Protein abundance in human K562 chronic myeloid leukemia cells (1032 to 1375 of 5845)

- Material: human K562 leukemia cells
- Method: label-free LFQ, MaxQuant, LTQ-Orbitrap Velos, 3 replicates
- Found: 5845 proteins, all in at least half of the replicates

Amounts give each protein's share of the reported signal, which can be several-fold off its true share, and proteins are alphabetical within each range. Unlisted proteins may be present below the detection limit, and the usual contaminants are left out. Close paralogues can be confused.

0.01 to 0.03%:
Gene	Protein id	Description
AARSD1	Q9BTE6	Alanyl-tRNA editing protein Aarsd1
AATF	Q9NY61	Protein AATF
ACAA1	P09110	3-ketoacyl-CoA thiolase, peroxisomal
ACAD9	Q9H845	Complex I assembly factor ACAD9, mitochondrial
ACADM	P11310	Medium-chain specific acyl-CoA dehydrogenase, mitochondrial
ACOT13	Q9NPJ3	Acyl-coenzyme A thioesterase 13
ACTR1A	P61163	Alpha-centractin
ADAM10	O14672	Disintegrin and metalloproteinase domain-containing protein 10
ADK	P55263	Adenosine kinase
AKAP8L	Q9ULX6	A-kinase anchor protein 8-like
AKAP9	Q99996	A-kinase anchor protein 9
ALDH1A1	P00352	Aldehyde dehydrogenase 1A1
ALDH9A1	P49189	4-trimethylaminobutyraldehyde dehydrogenase
ANAPC1	Q9H1A4	Anaphase-promoting complex subunit 1
ANKHD1	Q8IWZ3	Ankyrin repeat and KH domain-containing protein 1
ANKRD17	O75179	Ankyrin repeat domain-containing protein 17
ANKRD28	O15084	Serine/threonine-protein phosphatase 6 regulatory ankyrin repeat subunit A
ANXA11	P50995	Annexin A11
ANXA7	P20073	Annexin A7
AP1B1	Q10567	AP-1 complex subunit beta-1
AP2A1	O95782	AP-2 complex subunit alpha-1
AP3B1	O00203	AP-3 complex subunit beta-1
API5	Q9BZZ5	Apoptosis inhibitor 5
APOBEC3B	Q9UH17	DNA dC->dU-editing enzyme APOBEC-3B
ARF5	P84085	ADP-ribosylation factor 5
ARID1A	O14497	AT-rich interactive domain-containing protein 1A
ARPC1B	O15143	Actin-related protein 2/3 complex subunit 1B
ASL	P04424	Argininosuccinate lyase
ATAD3B	Q5T9A4	ATPase family AAA domain-containing protein 3B
ATP5ME	P56385	ATP synthase F(0) complex subunit e, mitochondrial
ATP5PB	P24539	ATP synthase peripheral stalk subunit b, mitochondrial
ATXN2L	Q8WWM7	Ataxin-2-like protein
BAG6	P46379	Large proline-rich protein BAG6
BAIAP2	Q9UQB8	BAR/IMD domain-containing adapter protein 2
BAZ1A	Q9NRL2	Bromodomain adjacent to zinc finger domain protein 1A
BCL2L13	Q9BXK5	Bcl-2-like protein 13
BMS1	Q14692	Ribosome biogenesis protein BMS1 homolog
BUD23	O43709	18S rRNA (guanine-N(7))-methyltransferase
C1QBP	Q07021	Complement component 1 Q subcomponent-binding protein, mitochondrial
C9orf78	Q9NZ63	Splicing factor C9orf78
CARS1	P49589	Cysteine--tRNA ligase, cytoplasmic
CCDC47	Q96A33	PAT complex subunit CCDC47
CCNB1	P14635	G2/mitotic-specific cyclin-B1
CDC42	P60953	Cell division control protein 42 homolog
CDC42BPA	Q5VT25	Serine/threonine-protein kinase MRCK alpha
CDK2	P24941	Cyclin-dependent kinase 2
CHD1	O14646	Chromodomain-helicase-DNA-binding protein 1
CHERP	Q8IWX8	Calcium homeostasis endoplasmic reticulum protein
CMAS	Q8NFW8	N-acylneuraminate cytidylyltransferase
CMTR1	Q8N1G2	Cap-specific mRNA (nucleoside-2'-O-)-methyltransferase 1
COPS5	Q92905	COP9 signalosome complex subunit 5
COPS6	Q7L5N1	COP9 signalosome complex subunit 6
CORO7	P57737	Coronin-7
COX5A	P20674	Cytochrome c oxidase subunit 5A, mitochondrial
CPSF1	Q10570	Cleavage and polyadenylation specificity factor subunit 1
CPSF2	Q9P2I0	Cleavage and polyadenylation specificity factor subunit 2
CRLF3	Q8IUI8	Cytokine receptor-like factor 3
CSTF1	Q05048	Cleavage stimulation factor subunit 1
CTR9	Q6PD62	RNA polymerase-associated protein CTR9 homolog
CWC27	Q6UX04	Spliceosome-associated protein CWC27 homolog
CYB5B	O43169	Cytochrome b5 type B
CYFIP1	Q7L576	Cytoplasmic FMR1-interacting protein 1
DAP3	P51398	Small ribosomal subunit protein mS29
DARS2	Q6PI48	Aspartate--tRNA ligase, mitochondrial
DAZAP1	Q96EP5	DAZ-associated protein 1
DECR1	Q16698	2,4-dienoyl-CoA reductase [(3E)-enoyl-CoA-producing], mitochondrial
DHX16	O60231	Pre-mRNA-splicing factor ATP-dependent RNA helicase DHX16
DHX37	Q8IY37	Probable ATP-dependent RNA helicase DHX37
DNAJC11	Q9NVH1	DnaJ homolog subfamily C member 11
DNM1L	O00429	Dynamin-1-like protein
DNTTIP2	Q5QJE6	Deoxynucleotidyltransferase terminal-interacting protein 2
DOCK8	Q8NF50	Dedicator of cytokinesis protein 8
DPP3	Q9NY33	Dipeptidyl peptidase 3
DRG1	Q9Y295	Developmentally-regulated GTP-binding protein 1
DRG2	P55039	Developmentally-regulated GTP-binding protein 2
ECH1	Q13011	Delta(3,5)-Delta(2,4)-dienoyl-CoA isomerase, mitochondrial
EHD1	Q9H4M9	EH domain-containing protein 1
EIF2A	Q9BY44	Eukaryotic translation initiation factor 2A
EIF2S2	P20042	Eukaryotic translation initiation factor 2 subunit 2
EIF3M	Q7L2H7	Eukaryotic translation initiation factor 3 subunit M
EIF4B	P23588	Eukaryotic translation initiation factor 4B
ELAVL1	Q15717	ELAV-like protein 1
ELP1	O95163	Elongator complex protein 1
ENOPH1	Q9UHY7	Enolase-phosphatase E1
EPB41L2	O43491	Band 4.1-like protein 2
ERLIN2	O94905	Erlin-2
EXOSC3	Q9NQT5	Exosome complex component RRP40
EXOSC8	Q96B26	Exosome complex component RRP43
FABP5	Q01469	Fatty acid-binding protein 5
FANCI	Q9NVI1	Fanconi anemia group I protein
FDFT1	P37268	Squalene synthase
FHL3	Q13643	Four and a half LIM domains protein 3
FLII	Q13045	Protein flightless-1 homolog
FXR1	P51114	RNA-binding protein FXR1
GAK	O14976	Cyclin-G-associated kinase
GALNT2	Q10471	Polypeptide N-acetylgalactosaminyltransferase 2
GEMIN4	Q8WUM5	Gem (Nuclear organelle) associated protein 4
GET4	Q7L5D6	Golgi to ER traffic protein 4 homolog
GLB1	P16278	Beta-galactosidase
GNAI2	P04899	Guanine nucleotide-binding protein G(i) subunit alpha-2
GNB1L	Q9BYB4	Guanine nucleotide-binding protein subunit beta-like protein 1
GP1BB	P13224	Platelet glycoprotein Ib beta chain
GPS1	Q13098	COP9 signalosome complex subunit 1
GRSF1	Q12849	G-rich sequence factor 1
GSE1	Q14687	Genetic suppressor element 1
GTF2H2C	Q6P1K8	General transcription factor IIH subunit 2-like protein
H3-7	Q5TEC6	Histone H3-7
HCFC1	A6NEM2	Putative uncharacterized protein HCFC1
HDDC2	Q7Z4H3	5'-deoxynucleotidase HDDC2
HIRA	P54198	Protein HIRA
HSD17B10	Q99714	3-hydroxyacyl-CoA dehydrogenase type-2
HSD17B11	Q8NBQ5	Estradiol 17-beta-dehydrogenase 11
HSDL2	Q6YN16	Hydroxysteroid dehydrogenase-like protein 2
IDH3A	P50213	Isocitrate dehydrogenase [NAD] subunit alpha, mitochondrial
IDH3B	O43837	Isocitrate dehydrogenase [NAD] subunit beta, mitochondrial
IGF2BP3	O00425	Insulin-like growth factor 2 mRNA-binding protein 3
IK	Q13123	Protein Red
IPO11	Q9UI26	Importin-11
IPO9	Q96P70	Importin-9
ITGB1	P05556	Integrin beta-1
JMJD6	Q6NYC1	Bifunctional arginine demethylase and lysyl-hydroxylase JMJD6
KIF11	P52732	Kinesin-like protein KIF11
KIF22	Q14807	Kinesin-like protein KIF22
KPNA3	O00505	Importin subunit alpha-4
KRR1	Q13601	KRR1 small subunit processome component homolog
LAMP2	P13473	Lysosome-associated membrane glycoprotein 2
LAMTOR5	O43504	Ragulator complex protein LAMTOR5
LASP1	Q14847	LIM and SH3 domain protein 1
LBR	Q14739	Delta(14)-sterol reductase LBR
LMNB2	Q03252	Lamin-B2
LNPK	Q9C0E8	Endoplasmic reticulum junction formation protein lunapark
LRBA	P50851	Lipopolysaccharide-responsive and beige-like anchor protein
LRPAP1	P30533	Alpha-2-macroglobulin receptor-associated protein
LRRC40	Q9H9A6	Leucine-rich repeat-containing protein 40
LRWD1	Q9UFC0	Leucine-rich repeat and WD repeat-containing protein 1
LSS	P48449	Lanosterol synthase
LTA4H	P09960	Leukotriene A-4 hydrolase
LTN1	O94822	E3 ubiquitin-protein ligase listerin
LTV1	Q96GA3	Protein LTV1 homolog
LUC7L2/FMC1	Q9Y383	Putative RNA-binding protein Luc7-like 2
LYPLA1	O75608	Acyl-protein thioesterase 1
MAP1A	P78559	Microtubule-associated protein 1A
MAP2K1	Q02750	Dual specificity mitogen-activated protein kinase kinase 1
MBD3	O95983	Methyl-CpG-binding domain protein 3
MCCC2	Q9HCC0	Methylcrotonoyl-CoA carboxylase beta chain, mitochondrial
MDC1	Q14676	Mediator of DNA damage checkpoint protein 1
ME2	P23368	NAD-dependent malic enzyme, mitochondrial
MED14	O60244	Mediator of RNA polymerase II transcription subunit 14
MEPCE	Q7L2J0	7SK snRNA methylphosphate capping enzyme
MGST3	O14880	Glutathione S-transferase 3, mitochondrial
MIA3	Q5JRA6	Transport and Golgi organization protein 1 homolog
MICOS13	Q5XKP0	MICOS complex subunit MIC13
MKLN1	Q9UL63	Muskelin
MORC3	Q14149	MORC family CW-type zinc finger protein 3
MRE11	P49959	Double-strand break repair protein MRE11
MRPL12	P52815	Large ribosomal subunit protein bL12m
MRPL37	Q9BZE1	Large ribosomal subunit protein mL37
MRPS17	Q9Y2R5	Small ribosomal subunit protein uS17m
MT-CO2	P00403	Cytochrome c oxidase subunit 2
MTCH2	Q9Y6C9	Mitochondrial carrier homolog 2
MTDH	Q86UE4	Protein LYRIC
MTHFD2	P13995	Bifunctional methylenetetrahydrofolate dehydrogenase/cyclohydrolase, mitochondrial
MTPAP	Q9NVV4	Poly(A) RNA polymerase, mitochondrial
MTX2	O75431	Metaxin-2
MYBBP1A	Q9BQG0	Myb-binding protein 1A
MYL4	P12829	Myosin light chain 4
MYO18A	Q92614	Unconventional myosin-XVIIIa
MYO6	Q9UM54	Unconventional myosin-VI
NAA25	Q14CX7	N-alpha-acetyltransferase 25, NatB auxiliary subunit
NAE1	Q13564	NEDD8-activating enzyme E1 regulatory subunit
NAP1L4	Q99733	Nucleosome assembly protein 1-like 4
NAPG	Q99747	Gamma-soluble NSF attachment protein
NAXE	Q8NCW5	NAD(P)H-hydrate epimerase
NCAPD2	Q15021	Condensin complex subunit 1
NCAPG	Q9BPX3	Condensin complex subunit 3
NCLN	Q969V3	BOS complex subunit NCLN
NDUFA9	Q16795	NADH dehydrogenase [ubiquinone] 1 alpha subcomplex subunit 9, mitochondrial
NDUFAF2	Q8N183	NADH dehydrogenase [ubiquinone] 1 alpha subcomplex assembly factor 2
NDUFC2	O95298	NADH dehydrogenase [ubiquinone] 1 subunit C2
NDUFS6	O75380	NADH dehydrogenase [ubiquinone] iron-sulfur protein 6, mitochondrial
NDUFV1	P49821	NADH dehydrogenase [ubiquinone] flavoprotein 1, mitochondrial
NGDN	Q8NEJ9	Neuroguidin
NIP7	Q9Y221	60S ribosome subunit biogenesis protein NIP7 homolog
NIPSNAP3A	Q9UFN0	Protein NipSnap homolog 3A
NNT	Q13423	NAD(P) transhydrogenase, mitochondrial
NOB1	Q9ULX3	RNA-binding protein NOB1
NOC2L	Q9Y3T9	Nucleolar complex protein 2 homolog
NOC4L	Q9BVI4	Nucleolar complex protein 4 homolog
NOP14	P78316	Nucleolar protein 14
NOSIP	Q9Y314	Nitric oxide synthase-interacting protein
NPLOC4	Q8TAT6	Nuclear protein localization protein 4 homolog
NRBP1	Q9UHY1	Nuclear receptor-binding protein
NTPCR	Q9BSD7	Cancer-related nucleoside-triphosphatase
NUBP2	Q9Y5Y2	Cytosolic Fe-S cluster assembly factor NUBP2
NUP37	Q8NFH4	Nucleoporin Nup37
NUP98	P52948	Nuclear pore complex protein Nup98-Nup96
NXF1	Q9UBU9	Nuclear RNA export factor 1
OGA	O60502	Protein O-GlcNAcase
OGT	O15294	UDP-N-acetylglucosamine--peptide N-acetylglucosaminyltransferase 110 kDa subunit
OSBPL8	Q9BZF1	Oxysterol-binding protein-related protein 8
OTUD6B	Q8N6M0	Deubiquitinase OTUD6B
OXSR1	O95747	Serine/threonine-protein kinase OSR1
PAK2	Q13177	Serine/threonine-protein kinase PAK 2
PAPSS1	O43252	Bifunctional 3'-phosphoadenosine 5'-phosphosulfate synthase 1
PCBP2	Q15366	Poly(rC)-binding protein 2
PCK2	Q16822	Phosphoenolpyruvate carboxykinase [GTP], mitochondrial
PDCD4	Q53EL6	Programmed cell death protein 4
PDIA5	Q14554	Protein disulfide-isomerase A5
PDLIM5	Q96HC4	PDZ and LIM domain protein 5
PFKL	P17858	ATP-dependent 6-phosphofructokinase, liver type
PGAM5	Q96HS1	Serine/threonine-protein phosphatase PGAM5, mitochondrial
PHGDH	O43175	D-3-phosphoglycerate dehydrogenase
PIGS	Q96S52	GPI-anchor transamidase component PIGS
PIN1	Q13526	Peptidyl-prolyl cis-trans isomerase NIMA-interacting 1
PIP4K2C	Q8TBX8	Phosphatidylinositol 5-phosphate 4-kinase type-2 gamma
PITHD1	Q9GZP4	PITH domain-containing protein 1
PKP3	Q9Y446	Plakophilin-3
PNN	Q9H307	Pinin
POLA2	Q14181	DNA polymerase alpha subunit B
POLD1	P28340	DNA polymerase delta catalytic subunit
POLR1A	O95602	DNA-directed RNA polymerase I subunit RPA1
POLR1B	Q9H9Y6	DNA-directed RNA polymerase I subunit RPA2
POLR2B	P30876	DNA-directed RNA polymerase II subunit RPB2
POLR3B	Q9NW08	DNA-directed RNA polymerase III subunit RPC2
PPIE	Q9UNP9	Peptidyl-prolyl cis-trans isomerase E
PPIH	O43447	Peptidyl-prolyl cis-trans isomerase H
PPM1F	P49593	Protein phosphatase 1F
PPME1	Q9Y570	Protein phosphatase methylesterase 1
PPP1R7	Q15435	Protein phosphatase 1 regulatory subunit 7
PPP1R8	Q12972	Nuclear inhibitor of protein phosphatase 1
PPP6R3	Q5H9R7	Serine/threonine-protein phosphatase 6 regulatory subunit 3
PRIM1	P49642	DNA primase small subunit
PRKCA	P17252	Protein kinase C alpha type
PRPF3	O43395	U4/U6 small nuclear ribonucleoprotein Prp3
PRPF38A	Q8NAV1	Pre-mRNA-splicing factor 38A
PSMA2	P25787	Proteasome subunit alpha type-2
PSMA3	P25788	Proteasome subunit alpha type-3
PSMB7	Q99436	Proteasome subunit beta type-7
PTCD3	Q96EY7	Small ribosomal subunit protein mS39
PTGES2	Q9H7Z7	Prostaglandin E synthase 2
PYCR1	P32322	Pyrroline-5-carboxylate reductase 1, mitochondrial
RAB10	P61026	Ras-related protein Rab-10
RAB1B/RAB1C	Q9H0U4	Ras-related protein Rab-1B
RAB27A	P51159	Ras-related protein Rab-27A
RAB35	Q15286	Ras-related protein Rab-35
RAE1	P78406	mRNA export factor RAE1
RALY	Q9UKM9	RNA-binding protein Raly
RANBP9	Q96S59	Ran-binding protein 9
RANGAP1	P46060	Ran GTPase-activating protein 1
RBM12	Q9NTZ6	RNA-binding protein 12
RBM19	Q9Y4C8	Probable RNA-binding protein 19
RBM25	P49756	RNA-binding protein 25
RBM8A	Q9Y5S9	RNA-binding protein 8A
RCL1	Q9Y2P8	RNA 3'-terminal phosphate cyclase-like protein
RNMT	O43148	mRNA cap guanine-N(7) methyltransferase
RNPEP	A6NKB8	Putative uncharacterized protein RNPEP
ROCK2	O75116	Rho-associated protein kinase 2
RP11-101E13.2-007	Q5LJA5	Ubiquitin carboxyl-terminal hydrolase L5
RPA2	P15927	Replication protein A 32 kDa subunit
RPA3	P35244	Replication protein A 14 kDa subunit
RPF1	Q9H9Y2	Ribosome production factor 1
RPIA	P49247	Ribose-5-phosphate isomerase
RPL13	P26373	Large ribosomal subunit protein eL13
RPL26L1	Q9UNX3	Ribosomal protein uL24-like
RPL34	P49207	Large ribosomal subunit protein eL34
RPL35A	P18077	Large ribosomal subunit protein eL33
RPP30	P78346	Ribonuclease P protein subunit p30
RPRD1B	Q9NQG5	Regulation of nuclear pre-mRNA domain-containing protein 1B
RPS17	P08708	Small ribosomal subunit protein eS17
RPS19	P39019	Small ribosomal subunit protein eS19
RPS27L/RPS27	Q71UM5	Ribosomal protein eS27-like
RPS6KA3	P51812	Ribosomal protein S6 kinase alpha-3
SAMM50	Q9Y512	Sorting and assembly machinery component 50 homolog
SART1	O43290	U4/U6.U5 tri-snRNP-associated protein 1
SBDS	Q9Y3A5	Ribosome maturation protein SBDS
SCAMP3	O14828	Secretory carrier-associated membrane protein 3
SCFD1	Q8WVM8	Sec1 family domain-containing protein 1
SCRIB	Q14160	Protein scribble homolog
SEC23B	Q15437	Protein transport protein Sec23B
SEC24B	O95487	Protein transport protein Sec24B
SEC31A	O94979	Protein transport protein Sec31A
SEPTIN8	Q92599	Septin-8
SFXN1	Q9H9B4	Sideroflexin-1
SLC25A24	Q6NUK1	Mitochondrial adenyl nucleotide antiporter SLC25A24
SLC3A2	P08195	Amino acid transporter heavy chain SLC3A2
SMAD2	Q15796	Mothers against decapentaplegic homolog 2
SMARCB1	Q12824	SWI/SNF-related matrix-associated actin-dependent regulator of chromatin subfamily B member 1
SMNDC1	O75940	Survival of motor neuron-related-splicing factor 30
SNRPA1	P09661	U2 small nuclear ribonucleoprotein A'
SNX2	O60749	Sorting nexin-2
SOD2	P04179	Superoxide dismutase [Mn], mitochondrial
SPAG5	Q96R06	Sperm-associated antigen 5
SRPK1	Q96SB4	SRSF protein kinase 1
SRRM1	Q8IYB3	Serine/arginine repetitive matrix protein 1
SRSF9	Q13242	Serine/arginine-rich splicing factor 9
STAU1	O95793	Double-stranded RNA-binding protein Staufen homolog 1
SUGP2	Q8IX01	SURP and G-patch domain-containing protein 2
SUPT16H	Q9Y5B9	FACT complex subunit SPT16
SUZ12	Q15022	Polycomb protein SUZ12
SYMPK	Q92797	Symplekin
TAGLN2	P37802	Transgelin-2
TBL1XR1	Q9BZK7	F-box-like/WD repeat-containing protein TBL1XR1
TELO2	Q9Y4R8	Telomere length regulation protein TEL2 homolog
TFB2M	Q9H5Q4	Dimethyladenosine transferase 2, mitochondrial
TFCP2	Q12800	Alpha-globin transcription factor CP2
TIMM23B/TIMM23	Q5SRD1	Mitochondrial import inner membrane translocase subunit Tim23B
TIPRL	O75663	TIP41-like protein
TKFC	Q3LXA3	Triokinase/FMN cyclase
TMEM70	Q9BUB7	Transmembrane protein 70, mitochondrial
TOMM34	Q15785	Mitochondrial import receptor subunit TOM34
TPM3	P06753	Tropomyosin alpha-3 chain
TRIM33	Q9UPN9	E3 ubiquitin-protein ligase TRIM33
TRMT2A	Q8IZ69	tRNA (uracil-5-)-methyltransferase homolog A
TRRAP	Q9Y4A5	Transformation/transcription domain-associated protein
TSG101	Q99816	Tumor susceptibility gene 101 protein
TSNAX	Q99598	Translin-associated protein X
TTC27	Q6P3X3	Tetratricopeptide repeat protein 27
TUBB2A	Q13885	Tubulin beta-2A chain
TUBG1	P23258	Tubulin gamma-1 chain
U2SURP	O15042	U2 snRNP-associated SURP motif-containing protein
UBAP2	Q5T6F2	Ubiquitin-associated protein 2
UBE2M	P61081	NEDD8-conjugating enzyme Ubc12
UBE2S	Q16763	Ubiquitin-conjugating enzyme E2 S
UBE3C	Q15386	Ubiquitin-protein ligase E3C
UBR5	O95071	E3 ubiquitin-protein ligase UBR5
UFD1	Q92890	Ubiquitin recognition factor in ER-associated degradation protein 1
URB1	O60287	Nucleolar pre-ribosomal-associated protein 1
USP24	Q9UPU5	Ubiquitin carboxyl-terminal hydrolase 24
USP28	Q96RU2	Ubiquitin carboxyl-terminal hydrolase 28
USP47	Q96K76	Ubiquitin carboxyl-terminal hydrolase 47
UTP15	Q8TED0	U3 small nucleolar RNA-associated protein 15 homolog
VPS29	Q9UBQ0	Vacuolar protein sorting-associated protein 29
WAPL	Q7Z5K2	Wings apart-like protein homolog
WDR18	Q9BV38	WD repeat-containing protein 18
WDR5	P61964	WD repeat-containing protein 5
WTAP	Q15007	Pre-mRNA-splicing regulator WTAP
XPC	Q01831	DNA repair protein complementing XP-C cells
YBX1	P67809	Y-box-binding protein 1
YME1L1	Q96TA2	ATP-dependent zinc metalloprotease YME1L1
YWHAG	P61981	14-3-3 protein gamma
YWHAH	Q04917	14-3-3 protein eta
ZCCHC8	Q6NZY4	Zinc finger CCHC domain-containing protein 8
ZNF207	O43670	BUB3-interacting and GLEBS motif-containing protein ZNF207
ZNF622	Q969S3	Cytoplasmic 60S subunit biogenesis factor ZNF622